A0A3B6LJD4, DUF3700 domain-containing protein, Triticum aestivum

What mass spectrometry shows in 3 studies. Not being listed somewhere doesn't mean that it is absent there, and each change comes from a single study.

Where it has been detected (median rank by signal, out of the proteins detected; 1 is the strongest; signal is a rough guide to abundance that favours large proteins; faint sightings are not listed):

- yeast bread (Triticum aestivum with Saccharomyces cerevisiae)	rank 190 of 1400 (1 study)
- sourdough bread (microbial community with Triticum aestivum)	rank 220 of 1800 (1 study)
- root	rank 2400 of 6100 (1 study)
- leaf	rank 2600 of 4100 (1 study)